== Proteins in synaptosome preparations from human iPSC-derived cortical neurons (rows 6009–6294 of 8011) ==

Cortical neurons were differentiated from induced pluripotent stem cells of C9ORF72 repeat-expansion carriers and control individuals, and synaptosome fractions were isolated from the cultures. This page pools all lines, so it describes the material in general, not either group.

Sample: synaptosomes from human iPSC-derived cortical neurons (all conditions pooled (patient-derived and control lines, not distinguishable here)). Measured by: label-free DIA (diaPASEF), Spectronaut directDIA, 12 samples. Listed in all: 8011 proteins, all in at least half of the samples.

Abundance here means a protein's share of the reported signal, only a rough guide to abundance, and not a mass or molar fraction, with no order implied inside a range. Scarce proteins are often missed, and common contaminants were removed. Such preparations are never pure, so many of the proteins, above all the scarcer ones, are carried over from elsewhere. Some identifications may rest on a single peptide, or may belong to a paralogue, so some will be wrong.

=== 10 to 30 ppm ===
ABCD1, ATP-binding cassette sub-family D member 1; known location: peroxisome and mitochondrion
ABHD13, Protein ABHD13; known location: membrane
ACP6, Lysophosphatidic acid phosphatase type 6; known location: mitochondrion
ACVR1B, Activin receptor type-1B; known location: cell membrane
ADAM11, Disintegrin and metalloproteinase domain-containing protein 11; known location: presynaptic cell membrane and perikaryon
ADGRA3, Adhesion G protein-coupled receptor A3; known location: membrane
AGFG2, Arf-GAP domain and FG repeat-containing protein 2
AKAP10, A-kinase anchor protein 10, mitochondrial; known location: mitochondrion and membrane
ALDH1L2, Mitochondrial 10-formyltetrahydrofolate dehydrogenase; known location: mitochondrion
ALG1L2, Putative glycosyltransferase ALG1L2
ALKBH7, Alpha-ketoglutarate-dependent dioxygenase alkB homolog 7, mitochondrial; known location: mitochondrion
ANAPC5, Anaphase-promoting complex subunit 5; known location: nucleus and cytoplasm
ANAPC7, Anaphase-promoting complex subunit 7; known location: cytoplasm and cytoskeleton
AP5S1, AP-5 complex subunit sigma-1; known location: cytoplasm and cytosol
APBA2, Amyloid-beta A4 precursor protein-binding family A member 2
ARL5B, ADP-ribosylation factor-like protein 5B
ARMCX2, Armadillo repeat-containing X-linked protein 2; known location: mitochondrion
ASCC1, Activating signal cointegrator 1 complex subunit 1; known location: nucleus
ATXN1, Ataxin-1; known location: cytoplasm and nucleus
AVEN, Cell death regulator Aven; known location: endomembrane system
AXIN1, Axin-1; known location: cytoplasm and nucleus
BCAS2, Pre-mRNA-splicing factor SPF27; known location: nucleus and nucleolus
BLTP3B, Bridge-like lipid transfer protein family member 3B; known location: cytoplasm and cytosol
BMI1, Polycomb complex protein BMI-1; known location: nucleus and cytoplasm
BPIFA3, BPI fold-containing family A member 3; known location: secreted
BRINP3, BMP/retinoic acid-inducible neural-specific protein 3; known location: secreted and mitochondrion
C12orf57, Protein C10; known location: cytoplasm
C1orf159, Uncharacterized protein C1orf159; known location: membrane
CA8, Carbonic anhydrase-related protein
CACNA1B, Voltage-dependent N-type calcium channel subunit alpha-1B; known location: membrane
CASD1, N-acetylneuraminate (7)9-O-acetyltransferase; known location: Golgi
CCDC120, Coiled-coil domain-containing protein 120; known location: cytoplasm and cytoskeleton
CCDC174, Coiled-coil domain-containing protein 174; known location: nucleus
CCND2, G1/S-specific cyclin-D2; known location: nucleus and cytoplasm
CDH11, Cadherin-11; known location: cell membrane
CDH7, Cadherin-7; known location: cell membrane
CDK9, Cyclin-dependent kinase 9; known location: nucleus and cytoplasm
CDKN1A, Cyclin-dependent kinase inhibitor 1; known location: cytoplasm and nucleus
CFI, Complement factor I; known location: secreted and extracellular space
CHD1L, Chromodomain-helicase-DNA-binding protein 1-like; known location: nucleus and chromosome
CMSS1, Protein CMSS1
CNOT6L, CCR4-NOT transcription complex subunit 6-like; known location: cytoplasm and nucleus
CNR1, Cannabinoid receptor 1; known location: cell membrane and membrane raft
COX11, Cytochrome c oxidase assembly protein COX11, mitochondrial; known location: mitochondrion
CPT1A, Carnitine O-palmitoyltransferase 1, liver isoform; known location: mitochondrion
CPTP, Ceramide-1-phosphate transfer protein; known location: cytoplasm and cytosol
CREB1, Cyclic AMP-responsive element-binding protein 1; known location: nucleus
CXXC4, CXXC-type zinc finger protein 4; known location: cytoplasm
CYP27C1, Cytochrome P450 27C1; known location: mitochondrion
DACT1, Dapper homolog 1; known location: cytoplasm and nucleus
DAGLA, Diacylglycerol lipase-alpha; known location: cell membrane and postsynaptic density membrane
DCUN1D4, DCN1-like protein 4; known location: nucleus
DDHD1, Phospholipase DDHD1; known location: cytoplasm
DDX19B, ATP-dependent RNA helicase DDX19B; known location: cytoplasm and nucleus
DDX28, Probable ATP-dependent RNA helicase DDX28; known location: nucleus and mitochondrion
DENND4A, C-myc promoter-binding protein; known location: nucleus
DENND5A, DENN domain-containing protein 5A; known location: Golgi
DGKI, Diacylglycerol kinase iota; known location: cell projection and axon
DGKQ, Diacylglycerol kinase theta; known location: cytoplasm and cytosol
DHRS4, Dehydrogenase/reductase SDR family member 4; known location: peroxisome and nucleus
DNAJC16, DnaJ homolog subfamily C member 16; known location: endoplasmic reticulum
DNAJC19, Mitochondrial import inner membrane translocase subunit TIM14; known location: mitochondrion
DPYD, Dihydropyrimidine dehydrogenase [NADP(+)]; known location: cytoplasm
DYM, Dymeclin; known location: cytoplasm and Golgi
DYNC2I1, Cytoplasmic dynein 2 intermediate chain 1; known location: cell projection and cilium
EBNA1BP2, Probable rRNA-processing protein EBP2; known location: nucleus and nucleolus
ELAPOR2, Endosome/lysosome-associated apoptosis and autophagy regulator family member 2; known location: cell membrane
ETFRF1, Electron transfer flavoprotein regulatory factor 1; known location: mitochondrion
FABP6, Gastrotropin; known location: cytoplasm and membrane
FAHD2B, Oxaloacetate tautomerase FAHD2B, mitochondrial; known location: mitochondrion
FAM161A, Protein FAM161A; known location: cytoplasm and cytoskeleton
FAM168A, Protein FAM168A
FAM234B, Protein FAM234B; known location: membrane and Golgi
FASTKD2, FAST kinase domain-containing protein 2, mitochondrial; known location: mitochondrion
FASTKD3, FAST kinase domain-containing protein 3, mitochondrial; known location: mitochondrion
FAXC, Failed axon connections homolog; known location: membrane
FKBP7, Peptidyl-prolyl cis-trans isomerase FKBP7; known location: endoplasmic reticulum
FRMD3, FERM domain-containing protein 3; known location: membrane
FUCA2, Plasma alpha-L-fucosidase; known location: secreted
FXYD7, FXYD domain-containing ion transport regulator 7; known location: cell membrane
GEMIN2, Gem-associated protein 2; known location: nucleus and gem
GGCX, Vitamin K-dependent gamma-carboxylase; known location: endoplasmic reticulum
GIGYF1, GRB10-interacting GYF protein 1
GJA1, Gap junction alpha-1 protein; known location: cell membrane and cell junction
GKAP1, G kinase-anchoring protein 1; known location: Golgi
GMEB1, Glucocorticoid modulatory element-binding protein 1; known location: nucleus and cytoplasm
GPBP1L1, Vasculin-like protein 1; known location: nucleus
GPC3, Glypican-3; known location: cell membrane
GPR89A/GPR89B, Golgi pH regulator A; known location: Golgi
GTF3C2, General transcription factor 3C polypeptide 2; known location: nucleus
GUCY1A1, Guanylate cyclase soluble subunit alpha-1; known location: cytoplasm
HAUS6, HAUS augmin-like complex subunit 6; known location: cytoplasm and cytoskeleton
HDAC1, Histone deacetylase 1; known location: nucleus
HDAC3, Histone deacetylase 3; known location: nucleus and chromosome
HEATR5A, HEAT repeat-containing protein 5A
HLA-C, HLA class I histocompatibility antigen, C alpha chain; known location: cell membrane and endoplasmic reticulum
HMBS, Porphobilinogen deaminase; known location: cytoplasm and cytosol
HMCES, Abasic site processing protein HMCES; known location: chromosome
HSPA14, Heat shock 70 kDa protein 14; known location: cytoplasm and cytosol
HYAL2, Hyaluronidase-2; known location: cell membrane
IFT140, Intraflagellar transport protein 140 homolog; known location: cytoplasm and cytoskeleton
IGDCC4, Immunoglobulin superfamily DCC subclass member 4; known location: cell membrane
IKBKB, Inhibitor of nuclear factor kappa-B kinase subunit beta; known location: cytoplasm and nucleus
INPP5B, Type II inositol 1,4,5-trisphosphate 5-phosphatase; known location: cytoplasm and cytosol
IQCB1, IQ calmodulin-binding motif-containing protein 1; known location: cytoplasm and cytoskeleton
ITGB5, Integrin beta-5; known location: cell membrane
IVNS1ABP, Influenza virus NS1A-binding protein; known location: cytoplasm and cytoskeleton
JAKMIP2, Janus kinase and microtubule-interacting protein 2; known location: Golgi
KBTBD6, Kelch repeat and BTB domain-containing protein 6; known location: cytoplasm and nucleus
KIAA0319L, Dyslexia-associated protein KIAA0319-like protein; known location: cytoplasmic granule membrane and Golgi
KIF26B, Kinesin-like protein KIF26B; known location: cytoplasm and cytoskeleton
KIF3C, Kinesin-like protein KIF3C; known location: cytoplasm and cytoskeleton
KLHL14, Kelch-like protein 14; known location: cytoplasm and cytosol
KMT2A, Histone-lysine N-methyltransferase 2A; known location: nucleus
KMT2D, Histone-lysine N-methyltransferase 2D; known location: nucleus
KRI1, Protein KRI1 homolog
KRT18, Keratin, type I cytoskeletal 18; known location: nucleus and cytoplasm
KRT8, Keratin, type II cytoskeletal 8; known location: cytoplasm and nucleus
LAGE3, EKC/KEOPS complex subunit LAGE3; known location: cytoplasm and nucleus
LAMC1, Laminin subunit gamma-1; known location: secreted and extracellular space
LRCH4, Leucine-rich repeat and calponin homology domain-containing protein 4; known location: cell membrane
LRRC3B, Leucine-rich repeat-containing protein 3B; known location: membrane
LRRC75A, Leucine-rich repeat-containing protein 75A
LRRC8A, Volume-regulated anion channel subunit LRRC8A; known location: cell membrane and lysosome
LRRN1, Leucine-rich repeat neuronal protein 1; known location: membrane
LTV1, Protein LTV1 homolog; known location: cytoplasm
LYSMD2, LysM and putative peptidoglycan-binding domain-containing protein 2
MACO1, Macoilin; known location: nucleus and cell projection
MAP3K7, Mitogen-activated protein kinase kinase kinase 7; known location: cytoplasm and cell membrane
MED16, Mediator of RNA polymerase II transcription subunit 16; known location: nucleus
MED19, Mediator of RNA polymerase II transcription subunit 19; known location: nucleus
MED6, Mediator of RNA polymerase II transcription subunit 6; known location: nucleus
MEF2D, Myocyte-specific enhancer factor 2D; known location: nucleus
MGMT, Methylated-DNA--protein-cysteine methyltransferase; known location: nucleus
MICU3, Calcium uptake protein 3, mitochondrial; known location: mitochondrion
MKRN1, E3 ubiquitin-protein ligase makorin-1
MNAT1, CDK-activating kinase assembly factor MAT1; known location: nucleus
MORF4L2, Mortality factor 4-like protein 2; known location: nucleus
MRGBP, MRG/MORF4L-binding protein; known location: nucleus
MRNIP, MRN complex-interacting protein; known location: nucleus and nucleoplasm
MRPS17, Small ribosomal subunit protein uS17m; known location: mitochondrion
MRPS18C, Small ribosomal subunit protein bS18m; known location: mitochondrion
MTA3, Metastasis-associated protein MTA3; known location: nucleus and cytoplasm
MTERF3, Transcription termination factor 3, mitochondrial; known location: mitochondrion
MTMR7, Phosphatidylinositol-3-phosphate phosphatase MTMR7; known location: cytoplasm and endomembrane system
MTRF1L, Peptide chain release factor 1-like, mitochondrial; known location: mitochondrion
MYBBP1A, Myb-binding protein 1A; known location: cytoplasm and nucleus
MYO16, Unconventional myosin-XVI; known location: cytoplasm
MYO9A, Unconventional myosin-IXa; known location: membrane and cytoplasm
NAA16, N-alpha-acetyltransferase 16, NatA auxiliary subunit
NCOA1, Nuclear receptor coactivator 1; known location: nucleus
NDEL1, Nuclear distribution protein nudE-like 1; known location: cytoplasm and cytoskeleton
NDUFA1, NADH dehydrogenase [ubiquinone] 1 alpha subcomplex subunit 1; known location: mitochondrion
NEK1, Serine/threonine-protein kinase Nek1; known location: nucleus and cytoplasm
NFIC, Nuclear factor 1 C-type; known location: nucleus
NFIX, Nuclear factor 1 X-type; known location: nucleus
NFKB2, Nuclear factor NF-kappa-B p100 subunit; known location: nucleus and cytoplasm
NFU1, NFU1 iron-sulfur cluster scaffold homolog, mitochondrial; known location: mitochondrion and cytoplasm
NFYB, Nuclear transcription factor Y subunit beta; known location: nucleus
NIFK, MKI67 FHA domain-interacting nucleolar phosphoprotein; known location: nucleus and nucleolus
NOLC1, Nucleolar and coiled-body phosphoprotein 1; known location: nucleus and nucleolus
NOP2, 28S rRNA (cytosine(4447)-C(5))-methyltransferase; known location: nucleus and nucleolus
NR2C2, Nuclear receptor subfamily 2 group C member 2; known location: nucleus
NSD2, Histone-lysine N-methyltransferase NSD2; known location: nucleus and chromosome
NSMCE2, E3 SUMO-protein ligase NSE2; known location: nucleus and chromosome
NSUN4, 5-cytosine rRNA methyltransferase NSUN4; known location: mitochondrion
NTNG2, Netrin-G2; known location: cell membrane
NTSR1, Neurotensin receptor type 1; known location: cell membrane and membrane raft
NUDT10, Diphosphoinositol polyphosphate phosphohydrolase 3-alpha; known location: cytoplasm
NUDT6, Nucleoside diphosphate-linked moiety X motif 6; known location: cytoplasm and nucleus
NUF2, Kinetochore protein Nuf2; known location: nucleus and chromosome
ORC2, Origin recognition complex subunit 2; known location: nucleus
OSMR, Oncostatin-M-specific receptor subunit beta; known location: membrane
PCBD1, Pterin-4-alpha-carbinolamine dehydratase; known location: cytoplasm and nucleus
PCDH17, Protocadherin-17; known location: cell membrane
PCIF1, mRNA (2'-O-methyladenosine-N(6)-)-methyltransferase; known location: nucleus
PIGO, GPI ethanolamine phosphate transferase 3, catalytic subunit; known location: endoplasmic reticulum
PIK3C2A, Phosphatidylinositol 4-phosphate 3-kinase C2 domain-containing subunit alpha; known location: cell membrane and cytoplasmic vesicle
PKN2, Serine/threonine-protein kinase N2; known location: cytoplasm and nucleus
PKP4, Plakophilin-4; known location: cell junction and desmosome
PLEKHA2, Pleckstrin homology domain-containing family A member 2; known location: cytoplasm and cell membrane
PLPPR2, Phospholipid phosphatase-related protein type 2; known location: membrane
PNMA8B, Paraneoplastic antigen-like protein 8B
PODXL2, Podocalyxin-like protein 2; known location: membrane
POLR2D, DNA-directed RNA polymerase II subunit RPB4; known location: nucleus
POLR2I, DNA-directed RNA polymerase II subunit RPB9; known location: nucleus and nucleolus
POMT1, Protein O-mannosyl-transferase 1; known location: endoplasmic reticulum
PPP1R10, Serine/threonine-protein phosphatase 1 regulatory subunit 10; known location: nucleus and chromosome
PPP2R3A, Serine/threonine-protein phosphatase 2A regulatory subunit B'' subunit alpha
PRAG1, Inactive tyrosine-protein kinase PRAG1; known location: cytoplasm and cell junction
PRKAG2, 5'-AMP-activated protein kinase subunit gamma-2
PTPRE, Receptor-type tyrosine-protein phosphatase epsilon; known location: cell membrane and cytoplasm
PUSL1, tRNA pseudouridine synthase-like 1
R3HDM2, R3H domain-containing protein 2; known location: nucleus
RANBP10, Ran-binding protein 10; known location: cytoplasm and cytosol
RASGRP2, RAS guanyl-releasing protein 2; known location: cytoplasm and cytosol
RB1, Retinoblastoma-associated protein; known location: nucleus and cytoplasm
RBCK1, RanBP-type and C3HC4-type zinc finger-containing protein 1
RCOR2, REST corepressor 2; known location: nucleus
RELL1, RELT-like protein 1; known location: cell membrane
RENBP, N-acylglucosamine 2-epimerase
RETREG1, Reticulophagy regulator 1; known location: Golgi and endoplasmic reticulum
REXO2, Oligoribonuclease, mitochondrial; known location: mitochondrion and cytoplasm
RFC1, Replication factor C subunit 1; known location: nucleus
RICTOR, Rapamycin-insensitive companion of mTOR; known location: cell membrane and endoplasmic reticulum
RIMS4, Regulating synaptic membrane exocytosis protein 4; known location: synapse
RNASEH2A, Ribonuclease H2 subunit A; known location: nucleus
RNF123, E3 ubiquitin-protein ligase RNF123; known location: cytoplasm
RNF146, E3 ubiquitin-protein ligase RNF146; known location: cytoplasm and cytosol
RNF5, E3 ubiquitin-protein ligase RNF5; known location: cell membrane and mitochondrion
RP9, Retinitis pigmentosa 9 protein; known location: nucleus
RPAP2, Putative RNA polymerase II subunit B1 CTD phosphatase RPAP2; known location: cytoplasm and nucleus
RPE, Ribulose-phosphate 3-epimerase
RRP12, RRP12-like protein; known location: nucleus and nucleolus
RSRC1, Serine/Arginine-related protein 53; known location: nucleus and cytoplasm
SAC3D1, SAC3 domain-containing protein 1; known location: cytoplasm and cytoskeleton
SANBR, SANT and BTB domain regulator of class switch recombination
SCRN2, Secernin-2
SCUBE1, Signal peptide, CUB and EGF-like domain-containing protein 1; known location: secreted and cell membrane
SELENOO, Protein adenylyltransferase SelO, mitochondrial; known location: mitochondrion
SGPP1, Sphingosine-1-phosphate phosphatase 1; known location: endoplasmic reticulum and cell membrane
SGSM3, Small G protein signaling modulator 3; known location: cytoplasm
SHROOM3, Protein Shroom3; known location: cell junction and adherens junction
SIL1, Nucleotide exchange factor SIL1; known location: endoplasmic reticulum
SLC35A1, CMP-sialic acid transporter; known location: Golgi
SLC5A6, Sodium-dependent multivitamin transporter; known location: cell membrane and apical cell membrane
SLC7A11, Cystine/glutamate transporter; known location: cell membrane and cell projection
SMCHD1, Structural maintenance of chromosomes flexible hinge domain-containing protein 1; known location: chromosome
SNCAIP, Synphilin-1; known location: cytoplasm
SNX11, Sorting nexin-11; known location: cell membrane and endosome
SNX24, Sorting nexin-24; known location: cytoplasmic vesicle membrane
SNX7, Sorting nexin-7; known location: early endosome membrane
SORCS3, VPS10 domain-containing receptor SorCS3; known location: cell membrane and synaptic cell membrane
SOX11, Transcription factor SOX-11; known location: nucleus
SOX3, Transcription factor SOX-3; known location: nucleus
SPRED2, Sprouty-related, EVH1 domain-containing protein 2; known location: cell membrane and cytoplasmic vesicle
STAT2, Signal transducer and activator of transcription 2; known location: cytoplasm and nucleus
STK26, Serine/threonine-protein kinase 26; known location: cytoplasm and Golgi
STK33, Serine/threonine-protein kinase 33; known location: cytoplasm and cytoskeleton
SYMPK, Symplekin; known location: cytoplasm and cytoskeleton
SYNPR, Synaptoporin; known location: cytoplasmic vesicle and secretory vesicle
SYT17, Synaptotagmin-17; known location: membrane
SZT2, KICSTOR complex protein SZT2; known location: lysosome and peroxisome
TAOK2, Serine/threonine-protein kinase TAO2; known location: cytoplasmic vesicle membrane and cytoplasm
TAPT1, Transmembrane anterior posterior transformation protein 1 homolog; known location: cytoplasm and cytoskeleton
TBC1D23, TBC1 domain family member 23; known location: Golgi and cytoplasmic vesicle
TCF20, Transcription factor 20; known location: nucleus
TCN2, Transcobalamin-2; known location: secreted
TCTN3, Tectonic-3; known location: membrane
TIMM8B, Mitochondrial import inner membrane translocase subunit Tim8 B; known location: mitochondrion
TMEM198, Transmembrane protein 198; known location: membrane and cell membrane
TMEM50A, Transmembrane protein 50A; known location: membrane
TPBG, Trophoblast glycoprotein; known location: cell membrane
TPRKB, EKC/KEOPS complex subunit TPRKB; known location: cytoplasm and cytosol
TRMT2B, tRNA (uracil-5-)-methyltransferase homolog B; known location: mitochondrion
TSEN15, tRNA-splicing endonuclease subunit Sen15; known location: nucleus and nucleolus
TTC1, Tetratricopeptide repeat protein 1
TTC17, Tetratricopeptide repeat protein 17; known location: cytoplasm and cell membrane
TTI1, TELO2-interacting protein 1 homolog; known location: cytoplasm
TWNK, Twinkle mtDNA helicase; known location: mitochondrion
UIMC1, BRCA1-A complex subunit RAP80; known location: nucleus
UNKL, Putative E3 ubiquitin-protein ligase UNKL; known location: cytoplasm and nucleus
UPF3A, Regulator of nonsense transcripts 3A; known location: nucleus and cytoplasm
UPRT, Uracil phosphoribosyltransferase homolog; known location: cytoplasm and nucleus
URGCP, Up-regulator of cell proliferation; known location: cytoplasm and nucleus
USP25, Ubiquitin carboxyl-terminal hydrolase 25; known location: cytoplasm and nucleus
UST, Uronyl 2-sulfotransferase; known location: Golgi
UTP14C, U3 small nucleolar RNA-associated protein 14 homolog C; known location: nucleus and nucleolus
VANGL1, Vang-like protein 1; known location: cell membrane
VASN, Vasorin; known location: membrane and secreted
VEZT, Vezatin; known location: cell membrane and cell projection
VGF, Neurosecretory protein VGF; known location: secreted and cytoplasmic vesicle
VPS37C, Vacuolar protein sorting-associated protein 37C; known location: late endosome membrane
WDR12, Ribosome biogenesis protein WDR12; known location: nucleus and nucleolus
WDR35, WD repeat-containing protein 35; known location: cytoplasm and cytoskeleton
WDTC1, WD and tetratricopeptide repeats protein 1
XAB2, Pre-mRNA-splicing factor SYF1; known location: nucleus
XPA, DNA repair protein complementing XP-A cells; known location: nucleus
YEATS2, YEATS domain-containing protein 2; known location: nucleus
YIPF3, Protein YIPF3; known location: cell membrane and cytoplasm
ZCRB1, Zinc finger CCHC-type and RNA-binding motif-containing protein 1; known location: nucleus and nucleoplasm
ZDHHC4, Palmitoyltransferase ZDHHC4; known location: endoplasmic reticulum and Golgi
ZFTRAF1, Zinc finger TRAF-type-containing protein 1; known location: cytoplasm and perinuclear region
ZMYM3, Zinc finger MYM-type protein 3; known location: nucleus
ZNF580, Zinc finger protein 580; known location: nucleus
ZNHIT2, Zinc finger HIT domain-containing protein 2